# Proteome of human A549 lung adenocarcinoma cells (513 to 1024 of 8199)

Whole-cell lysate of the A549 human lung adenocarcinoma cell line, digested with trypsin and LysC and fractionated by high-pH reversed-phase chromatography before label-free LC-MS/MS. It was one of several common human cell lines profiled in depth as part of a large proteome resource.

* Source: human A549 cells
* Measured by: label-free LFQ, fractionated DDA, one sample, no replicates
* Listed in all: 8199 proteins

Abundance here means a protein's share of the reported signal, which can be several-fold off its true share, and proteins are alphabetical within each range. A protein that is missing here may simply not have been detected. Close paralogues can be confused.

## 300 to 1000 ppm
* A0A384MDZ8, Alpha-aminoadipic semialdehyde dehydrogenase
* ACADVL, Very long-chain specific acyl-CoA dehydrogenase, mitochondrial
* ACTR2, Actin-related protein 2
* ADH5, Alcohol dehydrogenase class-3
* AIFM1, Apoptosis-inducing factor 1, mitochondrial
* ALDH18A1, Delta-1-pyrroline-5-carboxylate synthase
* ALDH2, Aldehyde dehydrogenase, mitochondrial
* ALYREF, THO complex subunit 4
* ANXA6, Annexin
* AP1B1, AP-1 complex subunit beta-1
* CAPZA1, F-actin-capping protein subunit alpha-1
* CDC42, Cell division control protein 42 homolog
* CENTG1
* CKAP5, Cytoskeleton-associated protein 5
* CLTA, Clathrin light chain A
* CNDP2, Cytosolic non-specific dipeptidase
* COPB2, Coatomer subunit beta'
* COPG1, Coatomer subunit gamma-1
* COX4I1, Cytochrome c oxidase subunit 4 isoform 1, mitochondrial
* COX5A, Cytochrome c oxidase subunit 5A, mitochondrial
* CRYZ, Quinone oxidoreductase
* DCTN1, Dynactin subunit 1
* DDX6, Probable ATP-dependent RNA helicase DDX6
* DLST, Dihydrolipoyllysine-residue succinyltransferase component of 2-oxoglutarate dehydrogenase complex, mitochondrial
* DYNLL1, Dynein light chain 1, cytoplasmic
* EGFR, Epidermal growth factor receptor
* EIF3E, Eukaryotic translation initiation factor 3 subunit E
* EIF3I, Eukaryotic translation initiation factor 3 subunit I
* ELOC, Elongin-C
* EML4, Echinoderm microtubule-associated protein-like 4
* ESYT1, Extended synaptotagmin-1
* FDXR, NADPH:adrenodoxin oxidoreductase, mitochondrial
* FEN1, Flap endonuclease 1
* GLRX3, Glutaredoxin-3
* GMPS, GMP synthase [glutamine-hydrolyzing]
* H2AC21, Histone H2A type 2-B
* H2BC3, Histone H2B type 1-B
* HARS1, Histidine--tRNA ligase, cytoplasmic
* HMGA1, High mobility group protein HMG-I/HMG-Y
* HNRNPA0, Heterogeneous nuclear ribonucleoprotein A0
* HP1BP3, Heterochromatin protein 1-binding protein 3
* HSD17B4, Peroxisomal multifunctional enzyme type 2
* HSPA6/HSPA7, Heat shock 70 kDa protein 6
* HYOU1, Hypoxia up-regulated protein 1
* IARS2, Isoleucine--tRNA ligase, mitochondrial
* ILF2, Interleukin enhancer-binding factor 2
* IPO7, Importin-7
* JPT1, Jupiter microtubule associated homolog 1
* KHDRBS1, KH domain-containing, RNA-binding, signal transduction-associated protein 1
* LACTB2, Endoribonuclease LACTB2
* LARS1, Leucine--tRNA ligase, cytoplasmic
* LMAN2, Vesicular integral-membrane protein VIP36
* MACF1, Microtubule actin crosslinking factor 1
* MT-CO2, Cytochrome c oxidase subunit 2
* MYL6B, Myosin light chain 6B
* NACA, Nascent polypeptide-associated complex subunit alpha, muscle-specific form
* NNMT, Nicotinamide N-methyltransferase
* NOP58, Nucleolar protein 58
* NUCB1, Nucleobindin-1
* NUP93, Nuclear pore complex protein Nup93
* PDHA1, Pyruvate dehydrogenase E1 component subunit alpha, somatic form, mitochondrial
* PDXK, Pyridoxal kinase
* PEDS1-UBE2V1, HCG2044781
* PEPD, Xaa-Pro dipeptidase
* PLIN3, Perilipin-3
* PLOD2, Procollagen-lysine,2-oxoglutarate 5-dioxygenase 2
* PPP2CA, Serine/threonine-protein phosphatase 2A catalytic subunit alpha isoform
* PSMC1, 26S proteasome regulatory subunit 4
* PSMC3, 26S proteasome regulatory subunit 6A
* PSMC5, 26S proteasome regulatory subunit 8
* PSMC6, 26S proteasome regulatory subunit 10B
* PSMD3, 26S proteasome non-ATPase regulatory subunit 3
* RANBP1, Ran-specific GTPase-activating protein
* RPL22, Large ribosomal subunit protein eL22
* RPL29, Large ribosomal subunit protein eL29
* RPL35A, Large ribosomal subunit protein eL33
* RPS26, Small ribosomal subunit protein eS26
* RPS27, Small ribosomal subunit protein eS27
* SAE1, SUMO-activating enzyme subunit 1
* SAFB, Scaffold attachment factor B1
* SDHA, Succinate dehydrogenase [ubiquinone] flavoprotein subunit, mitochondrial
* SEC31A, Protein transport protein Sec31A
* SEPTIN2, Septin-2
* SERPINB1, Leukocyte elastase inhibitor
* SERPINH1, Serpin H1
* SLC7A5, Large neutral amino acids transporter small subunit 1
* SMC1A, Structural maintenance of chromosomes protein 1A
* SOD1, Superoxide dismutase [Cu-Zn]
* SRRM2, Serine/arginine repetitive matrix protein 2
* SRSF6, Serine/arginine-rich splicing factor 6
* ST13/ST13P5, Hsc70-interacting protein
* STAT1, Signal transducer and activator of transcription 1-alpha/beta
* SUB1, Activated RNA polymerase II transcriptional coactivator p15
* THRAP3, Thyroid hormone receptor-associated protein 3
* TPT1, Translationally-controlled tumor protein
* TUBA4A, Tubulin alpha-4A chain
* TUBB3, Tubulin beta-3 chain
* TXNDC17, Thioredoxin domain-containing protein 17
* U2AF2, Splicing factor U2AF 65 kDa subunit
* VAPA, Vesicle-associated membrane protein-associated protein A
* XRN2, 5'-3' exoribonuclease 2
* ZC3HAV1, Zinc finger CCCH-type containing, antiviral 1

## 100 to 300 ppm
* A0A140VKE1, UTP--glucose-1-phosphate uridylyltransferase
* A0A1W2PNV4, Actin-related protein 2/3 complex subunit 1A
* A0A384MTJ7, aldehyde dehydrogenase (NAD(+))
* ABCC1, Multidrug resistance-associated protein 1
* ABCE1, ATP-binding cassette sub-family E member 1
* ABCF1, ATP-binding cassette sub-family F member 1
* ABCF2, ATP-binding cassette sub-family F member 2
* ACAA2, 3-ketoacyl-CoA thiolase, mitochondrial
* ACACA, Acetyl-CoA carboxylase 1
* ACAT1, Acetyl-CoA acetyltransferase, mitochondrial
* ACIN1, Apoptotic chromatin condensation inducer 1
* ACO2, Aconitate hydratase, mitochondrial
* ACOT1, Acyl-coenzyme A thioesterase 1
* ACP1, Low molecular weight phosphotyrosine protein phosphatase
* ACSL3, Fatty acid CoA ligase Acsl3
* ADSS2, Adenylosuccinate synthetase isozyme 2
* AGPS, Alkyldihydroxyacetonephosphate synthase, peroxisomal
* AIMP1, Aminoacyl tRNA synthase complex-interacting multifunctional protein 1
* AIMP2, Aminoacyl tRNA synthase complex-interacting multifunctional protein 2
* AK2, Adenylate kinase 2, mitochondrial
* AK3, GTP:AMP phosphotransferase AK3, mitochondrial
* AKAP12, A-kinase anchor protein 12
* AKR1A1, Aldo-keto reductase family 1 member A1
* ALDH3A2, Aldehyde dehydrogenase family 3 member A2
* ALDH9A1, 4-trimethylaminobutyraldehyde dehydrogenase
* ANP32B, Acidic leucine-rich nuclear phosphoprotein 32 family member B
* AP2A1, AP-2 complex subunit alpha-1
* AP2B1, AP-2 complex subunit beta
* API5, Apoptosis inhibitor 5
* APMAP, Adipocyte plasma membrane-associated protein
* APRT, Adenine phosphoribosyltransferase
* ARCN1, Coatomer subunit delta
* ARF4, ADP-ribosylation factor 4
* ARHGEF1, Rho guanine nucleotide exchange factor 1
* ATL3, Atlastin-3
* ATP2B1, Plasma membrane calcium-transporting ATPase 1
* ATP5F1C, ATP synthase F(1) complex subunit gamma, mitochondrial
* ATP5PB, ATP synthase peripheral stalk subunit b, mitochondrial
* ATP5PD, ATP synthase peripheral stalk subunit d, mitochondrial
* ATP5PO, ATP synthase peripheral stalk subunit OSCP, mitochondrial
* ATP6V1A, V-type proton ATPase catalytic subunit A
* ATXN2L, Ataxin-2-like protein
* B4DLN1, Mitochondrial dicarboxylate carrier
* B4DPV7, Cysteine--tRNA ligase, cytoplasmic
* B4DXB9, Serine--tRNA ligase, mitochondrial
* BAG3, BAG family molecular chaperone regulator 3
* BAZ1B, Tyrosine-protein kinase BAZ1B
* BLVRA, Biliverdin reductase A
* BOLA2, BolA-like protein 2
* BRIX1, Ribosome biogenesis protein BRX1 homolog
* BSG, Basigin
* BTF3, Transcription factor BTF3
* BUB3, Mitotic checkpoint protein BUB3
* BZW1, eIF5-mimic protein 2
* CALD1, Caldesmon 1
* CAPNS1, Calpain small subunit 1
* CAPRIN1, Caprin-1
* CAT, Catalase
* CAV1, Caveolin-1
* CBX3, Chromobox protein homolog 3
* CBX5, Chromobox protein homolog 5
* CCAR1, Cell division cycle and apoptosis regulator protein 1
* CCDC47, PAT complex subunit CCDC47
* CDC5L, Cell division cycle 5-like protein
* CDK1, Cyclin-dependent kinase 1
* CHCHD3, MICOS complex subunit MIC19
* CHD4, Chromodomain-helicase-DNA-binding protein 4
* CHORDC1, Cysteine and histidine-rich domain-containing protein 1
* CIP29, CIP29 protein
* CLINT1, Clathrin interactor 1 isoform 2
* CLIP1, CAP-Gly domain-containing linker protein 1
* CLUH, Clustered mitochondria protein homolog
* CMPK1, UMP-CMP kinase
* CNN2, Calponin-2
* CNOT1, CCR4-NOT transcription complex subunit 1
* CNP, 2',3'-cyclic-nucleotide 3'-phosphodiesterase
* CORO1B, Coronin-1B
* COX5B, Cytochrome c oxidase subunit 5B, mitochondrial
* COX6B1, Cytochrome c oxidase subunit 6B1
* CPLX2, Complexin-2
* CPNE3, Copine-3
* CRIP2, Cysteine-rich protein 2
* CSDE1, Cold shock domain-containing protein E1
* CSNK2A1/CSNK2A3, Casein kinase II subunit alpha
* CYB5A, Cytochrome b5
* CYB5R3, NADH-cytochrome b5 reductase 3
* CYFIP1, Cytoplasmic FMR1-interacting protein 1
* CYRIB, CYFIP-related Rac1 interactor B
* DBN1, Drebrin
* DCTN2, Dynactin subunit 2
* DCTPP1, dCTP pyrophosphatase 1
* DDOST, Dolichyl-diphosphooligosaccharide--protein glycosyltransferase 48 kDa subunit
* DDX18, ATP-dependent RNA helicase DDX18
* DDX23, Probable ATP-dependent RNA helicase DDX23
* DDX42, ATP-dependent RNA helicase DDX42
* DDX46, Probable ATP-dependent RNA helicase DDX46
* DEK, Protein DEK
* DIAPH1, Protein diaphanous homolog 1
* DLD, Dihydrolipoyl dehydrogenase, mitochondrial
* DNAJA2, DnaJ homolog subfamily A member 2
* DNAJB1, DnaJ homolog subfamily B member 1
* DNAJC7, DnaJ homolog subfamily C member 7
* DNM1, Dynamin-1
* DNM1L, Dynamin-1-like protein
* DNM2, Dynamin-2
* DPP3, Dipeptidyl peptidase 3
* DUT, Deoxyuridine 5'-triphosphate nucleotidohydrolase, mitochondrial
* DYNC1I2, Cytoplasmic dynein 1 intermediate chain 2
* DYNC1LI1, Cytoplasmic dynein 1 light intermediate chain 1
* ECHS1, Enoyl-CoA hydratase, mitochondrial
* ECPAS, Proteasome adapter and scaffold protein ECM29
* EFHD2, EF-hand domain-containing protein D2
* EIF3D, Eukaryotic translation initiation factor 3 subunit D
* EIF3F, Eukaryotic translation initiation factor 3 subunit F
* EIF3G, Eukaryotic translation initiation factor 3 subunit G
* EIF3J, Eukaryotic translation initiation factor 3 subunit J
* EIF3K, Eukaryotic translation initiation factor 3 subunit K
* EIF4A3, Eukaryotic initiation factor 4A-III
* EIF4E, Eukaryotic translation initiation factor 4E
* EIF5, Eukaryotic translation initiation factor 5
* EIF6, Eukaryotic translation initiation factor 6
* ELAVL1, ELAV-like protein 1
* ELOB, Elongin-B
* EMD, Emerin
* EPB41L1, Band 4.1-like protein 1
* EPB41L2, Band 4.1-like protein 2
* EPS8L2, Epidermal growth factor receptor kinase substrate 8-like protein 2
* ERGIC1, Endoplasmic reticulum-Golgi intermediate compartment protein 1
* ERP29, Endoplasmic reticulum resident protein 29
* ERP44, Endoplasmic reticulum resident protein 44
* ESD, S-formylglutathione hydrolase
* ETF1, Eukaryotic peptide chain release factor subunit 1
* EWSR1, RNA-binding protein EWS
* EXOSC10, Exosome complex component 10
* FADS2, Acyl-CoA 6-desaturase
* FAM120A, Constitutive coactivator of PPAR-gamma-like protein 1
* FARSA, Phenylalanine--tRNA ligase alpha subunit
* FH, Fumarate hydratase, mitochondrial
* FKBP1A, Peptidyl-prolyl cis-trans isomerase FKBP1A
* FLII, Protein flightless-1 homolog
* FLOT1, Flotillin-1
* FLOT2, Flotillin-2
* FTSJ3, pre-rRNA 2'-O-ribose RNA methyltransferase FTSJ3
* FUBP3, Far upstream element-binding protein 3
* FUS, RNA-binding protein FUS
* FXR1, RNA-binding protein FXR1
* G3BP2, Ras GTPase-activating protein-binding protein 2
* GBE1, 1,4-alpha-glucan-branching enzyme
* GCLC, Glutamate--cysteine ligase catalytic subunit
* GCLM, Glutamate--cysteine ligase regulatory subunit
* GEMIN5, Gem-associated protein 5
* GLO1, Lactoylglutathione lyase
* GLOD4
* GLS, Glutaminase kidney isoform, mitochondrial
* GNAS, Guanine nucleotide-binding protein G(s) subunit alpha isoforms short
* GOLGB1, Golgin subfamily B member 1
* GOT1, Aspartate aminotransferase, cytoplasmic
* GPD2, Glycerol-3-phosphate dehydrogenase, mitochondrial
* GSN, Gelsolin
* GSPT1, Eukaryotic peptide chain release factor GTP-binding subunit ERF3A
* GSS, Glutathione synthetase
* GSTK1, Glutathione S-transferase kappa 1
* GTPBP4, GTP-binding protein 4
* H1-3, Histone H1.3
* H1-5, Histone H1.5
* H3-7, Histone H3-7
* HCFC1, Host cell factor 1
* HDAC1, Histone deacetylase 1
* HEATR1, HEAT repeat-containing protein 1
* HK1, Hexokinase-1
* HM13, Signal peptide peptidase
* HMGB2, High mobility group protein B2
* HMGB3, High mobility group protein B3
* HNRNPH3, Heterogeneous nuclear ribonucleoprotein H3
* HPCAL1, Hippocalcin-like protein 1
* HPGD, 15-hydroxyprostaglandin dehydrogenase [NAD(+)]
* HPRT1, Hypoxanthine-guanine phosphoribosyltransferase
* IDE, Insulin-degrading enzyme
* IDH2, Isocitrate dehydrogenase [NADP], mitochondrial
* IDH3A, Isocitrate dehydrogenase [NAD] subunit alpha, mitochondrial
* IDH3B, Isocitrate dehydrogenase [NAD] subunit beta, mitochondrial
* INF2, Inverted formin-2
* IPO4, Importin-4
* ITGA3, Integrin alpha-3
* ITGAV, Integrin alpha-V
* ITGB4, Integrin beta-4
* JPT2, Jupiter microtubule associated homolog 2
* JUP, Junction plakoglobin
* KLC1, Kinesin light chain 1
* KPNA2, Importin subunit alpha-1
* KPNA4, Importin subunit alpha-3
* KRAS, GTPase KRas
* KRT14, Keratin, type I cytoskeletal 14
* KRT9, Keratin, type I cytoskeletal 9
* LAP3, Cytosol aminopeptidase
* LARP1, La-related protein 1
* LETM1, Mitochondrial proton/calcium exchanger protein
* LGALS3, Galectin-3
* LMAN1, Protein ERGIC-53
* LMO7, LIM domain 7
* LONP1, Lon protease homolog, mitochondrial
* LPP, Lipoma-preferred partner
* LRRC47, Leucine-rich repeat-containing protein 47
* LRRFIP1, Leucine rich repeat (In FLII) interacting protein 1, isoform CRA_c
* LTB4DH
* LUC7L2, Luc7-like protein
* MAPK1, Mitogen-activated protein kinase 1
* ME1, NADP-dependent malic enzyme
* METAP2, Methionine aminopeptidase 2
* MGST1, Microsomal glutathione S-transferase 1
* MISP, Mitotic interactor and substrate of PLK1
* MSH2, DNA mismatch repair protein Msh2
* MSH6, DNA mismatch repair protein Msh6
* MTDH, Protein LYRIC
* MTREX, Exosome RNA helicase MTR4
* MYO1E, Unconventional myosin-Ie
* NAA15, N-alpha-acetyltransferase 15, NatA auxiliary subunit
* NAP1L4, Nucleosome assembly protein 1-like 4
* NAPA, Alpha-soluble NSF attachment protein
* NAT10, RNA cytidine acetyltransferase
* NCAPD2, Condensin complex subunit 1
* NDUFA4, Cytochrome c oxidase subunit NDUFA4
* NDUFS1, NADH-ubiquinone oxidoreductase 75 kDa subunit, mitochondrial
* NDUFS2, NADH dehydrogenase [ubiquinone] iron-sulfur protein 2, mitochondrial
* NIBAN2, Protein Niban 2
* NIT2, Omega-amidase NIT2
* NLN, Neurolysin, mitochondrial
* NME1, Nucleoside diphosphate kinase A
* NOLC1, Nucleolar and coiled-body phosphoprotein 1
* NOP2, 28S rRNA (cytosine(4447)-C(5))-methyltransferase
* NRDC, Nardilysin
* NSF, Vesicle-fusing ATPase
* NSUN2, RNA cytosine C(5)-methyltransferase NSUN2
* NUDT21, Cleavage and polyadenylation specificity factor subunit 5
* NUDT5, ADP-sugar pyrophosphatase
* NUP155, Nuclear pore complex protein Nup155
* NUP205, Nuclear pore complex protein Nup205
* NUP210, Nuclear pore membrane glycoprotein 210
* NUP214, Nuclear pore complex protein Nup214
* NUP98, Nuclear pore complex protein Nup98-Nup96
* OGDH, 2-oxoglutarate dehydrogenase complex component E1
* PABPC4, Polyadenylate-binding protein
* PACSIN2, Protein kinase C and casein kinase substrate in neurons protein 2
* PAK2, Serine/threonine-protein kinase PAK 2
* PALLD, Palladin
* PC, Pyruvate carboxylase, mitochondrial
* PCBD1, Pterin-4-alpha-carbinolamine dehydratase
* PCMT1, Protein-L-isoaspartate(D-aspartate) O-methyltransferase
* PDCD11, Protein RRP5 homolog
* PDCD5, Programmed cell death protein 5
* PDHB, Pyruvate dehydrogenase E1 component subunit beta, mitochondrial
* PDLIM5
* PGAM5, Serine/threonine-protein phosphatase PGAM5, mitochondrial
* PGLS, 6-phosphogluconolactonase
* PGM1, Phosphoglucomutase-1
* PGRMC1, Membrane-associated progesterone receptor component 1
* PGRMC2, Membrane-associated progesterone receptor component 2
* PHGDH, D-3-phosphoglycerate dehydrogenase
* PIR, Pirin
* PITRM1, Presequence protease, mitochondrial
* PLP2, Proteolipid protein 2
* PNN, Pinin
* PNP, Purine nucleoside phosphorylase
* PPA2, Inorganic pyrophosphatase 2, mitochondrial
* PPM1G, Protein phosphatase 1G
* PPP1CB, Serine/threonine-protein phosphatase PP1-beta catalytic subunit
* PRMT1, Protein arginine N-methyltransferase 1
* PRPF19, Pre-mRNA-processing factor 19
* PRPF6, Pre-mRNA-processing factor 6
* PRPS2, Ribose-phosphate pyrophosphokinase 2
* PRRC2C, Protein PRRC2C
* PSMA4, Proteasome subunit alpha type-4
* PSMB5, Proteasome subunit beta type-5
* PSMB7, Proteasome subunit beta type-7
* PSMD4, 26S proteasome non-ATPase regulatory subunit 4
* PSMD5, 26S proteasome non-ATPase regulatory subunit 5
* PSMD6, 26S proteasome non-ATPase regulatory subunit 6
* PSMD7, 26S proteasome non-ATPase regulatory subunit 7
* PSMD8, 26S proteasome non-ATPase regulatory subunit 8
* PSME2, Proteasome activator complex subunit 2
* PSME3, Proteasome activator complex subunit 3
* PUF60, Poly(U)-binding-splicing factor PUF60
* PYGL, Glycogen phosphorylase, liver form
* Q59EC0, Double-stranded RNA-specific adenosine deaminase
* Q9NXW1, Translationally-controlled tumor protein
* RAB10, Ras-related protein Rab-10
* RAB14, Ras-related protein Rab-14
* RAB1A, Ras-related protein Rab-1A
* RAB1B, Ras-related protein Rab-1B
* RAB2A, Ras-related protein Rab-2A
* RAB5C, Ras-related protein Rab-5C
* RAB7A, Ras-related protein Rab-7a
* RAC1, Ras-related C3 botulinum toxin substrate 1
* RAD50, DNA repair protein RAD50
* RAI14, Ankycorbin
* RANGAP1, Ran GTPase-activating protein 1
* RAP1B/RAP1BL, Ras-related protein Rap-1b
* RBM25, RNA-binding protein 25
* RBM3, RNA-binding protein 3
* RBM39, RNA-binding protein 39
* RBM4, RNA-binding protein 4
* RBM8A, RNA-binding protein 8A
* RCC1, Regulator of chromosome condensation
* RCC2, Protein RCC2
* RDX, Radixin
* RECQL, ATP-dependent DNA helicase Q1
* ROCK2, Rho-associated protein kinase 2
* RPL13A, Large ribosomal subunit protein uL13
* RPL21, Large ribosomal subunit protein eL21
* RPL28, Large ribosomal subunit protein eL28
* RPL30, Large ribosomal subunit protein eL30
* RPL32, Large ribosomal subunit protein eL32
* RPL35, Large ribosomal subunit protein uL29
* RPL36, Large ribosomal subunit protein eL36
* RPL9, Large ribosomal subunit protein uL6
* RPN2, Dolichyl-diphosphooligosaccharide--protein glycosyltransferase subunit 2
* RPS10-NUDT3, Small ribosomal subunit protein eS10
* RPS15, Small ribosomal subunit protein uS19
* RPS24, Small ribosomal subunit protein eS24
* RPS27L, Ribosomal protein eS27-like
* RPS6KA3, Ribosomal protein S6 kinase alpha-3
* RPS7, Small ribosomal subunit protein eS7
* RRM1, Ribonucleoside-diphosphate reductase large subunit
* RRP12, RRP12-like protein
* RTRAF, RNA transcription, translation and transport factor protein
* S100A13, Protein S100-A13
* S100A16, Protein S100-A16
* SCP2, Sterol carrier protein 2
* SEC13, Protein SEC13 homolog
* SEC23A, Protein transport protein Sec23A
* SEC23IP, SEC23-interacting protein
* SEPTIN7, Septin-7
* SERPINB6, Serpin B6
* SF3A3, Splicing factor 3A subunit 3
* SFXN1, Sideroflexin-1
* SKP1, S-phase kinase-associated protein 1
* SLC12A2, Solute carrier family 12 member 2
* SLC25A13, Electrogenic aspartate/glutamate antiporter SLC25A13, mitochondrial
* SLC25A24, Mitochondrial adenyl nucleotide antiporter SLC25A24
* SLC25A6, ADP/ATP translocase 3
* SLC27A2, Long-chain fatty acid transport protein 2
* SLC2A1, Solute carrier family 2, facilitated glucose transporter member 1
* SLIRP, SRA stem-loop-interacting RNA-binding protein, mitochondrial
* SMARCA5, SWI/SNF-related matrix-associated actin-dependent regulator of chromatin subfamily A member 5
* SMARCC2, SWI/SNF complex subunit SMARCC2
* SMC2, Structural maintenance of chromosomes protein 2
* SMC3, Structural maintenance of chromosomes protein 3
* SMC4, Structural maintenance of chromosomes protein 4
* SMS, Spermine synthase
* SNRPA1, U2 small nuclear ribonucleoprotein A'
* SNRPB/SNRPN, Small nuclear ribonucleoprotein-associated proteins B and B'
* SNRPD3, Small nuclear ribonucleoprotein Sm D3
* SNRPG/SNRPGP15, Small nuclear ribonucleoprotein G
* SNX1, Sorting nexin-1
* SPAG9, C-Jun-amino-terminal kinase-interacting protein 4
* SPR, Sepiapterin reductase
* SRI, Sorcin
* SRP9, Signal recognition particle 9 kDa protein
* SRRT, Serrate RNA effector molecule homolog
* SRSF9, Serine/arginine-rich splicing factor 9
* SSBP1, Single-stranded DNA-binding protein, mitochondrial
* STOML2, Stomatin-like protein 2, mitochondrial
* SUCLG1, Succinate--CoA ligase [ADP/GDP-forming] subunit alpha, mitochondrial
* SUCLG2, Succinate--CoA ligase [GDP-forming] subunit beta, mitochondrial
* SUGT1, Protein SGT1 homolog
* SUMO2, Small ubiquitin-related modifier 2
* SUPT5H, Transcription elongation factor SPT5
* TCERG1, Transcription elongation regulator 1
* TCOF1, Treacle protein
* TECR, Very-long-chain enoyl-CoA reductase
* TFRC, Transferrin receptor protein 1
* TMED10, Transmembrane emp24 domain-containing protein 10
* TMEM43, Transmembrane protein 43
* TMOD3, Tropomodulin-3
* TMX1, Thioredoxin-related transmembrane protein 1
* TNKS1BP1, 182 kDa tankyrase-1-binding protein
* TNS3, Tensin-3
* TOMM40, Mitochondrial import receptor subunit TOM40 homolog
* TOMM70, Mitochondrial import receptor subunit TOM70
* TP53BP1, TP53-binding protein 1
* TP53I3, Quinone oxidoreductase PIG3
* TPD52L2, Tumor protein D54
* TPM2, Tropomyosin 2
* TRIM25, E3 ubiquitin/ISG15 ligase TRIM25
* TSN, Translin
* TST, Thiosulfate sulfurtransferase
* TWF2, Twinfilin-2
* TXNDC5, Thioredoxin domain-containing protein 5
* TXNL1, Thioredoxin-like protein 1
* UBE2I, SUMO-conjugating enzyme UBC9
* UBE2M, NEDD8-conjugating enzyme Ubc12
* UBTF, Nucleolar transcription factor 1
* UGGT1, UDP-glucose:glycoprotein glucosyltransferase 1
* UPF1, Regulator of nonsense transcripts 1
* UQCRB, Cytochrome b-c1 complex subunit 7
* UQCRFS1/UQCRFS1P1, Cytochrome b-c1 complex subunit Rieske, mitochondrial
* USO1, General vesicular transport factor p115
* USP14, Ubiquitin carboxyl-terminal hydrolase 14
* USP7, Ubiquitin carboxyl-terminal hydrolase 7
* USP9X, Ubiquitin carboxyl-terminal hydrolase 9X
* UTRN, Utrophin
* VASP, Vasodilator-stimulated phosphoprotein
* VDAC3, Non-selective voltage-gated ion channel VDAC3
* VPS26A, Vacuolar protein sorting-associated protein 26A
* VPS29, Vacuolar protein sorting-associated protein 29
* WARS1, Tryptophan--tRNA ligase, cytoplasmic
* WDR11, WD repeat-containing protein 11
* YLPM1, YLP motif-containing protein 1
* YWHAH, 14-3-3 protein eta
* ZYX, Zyxin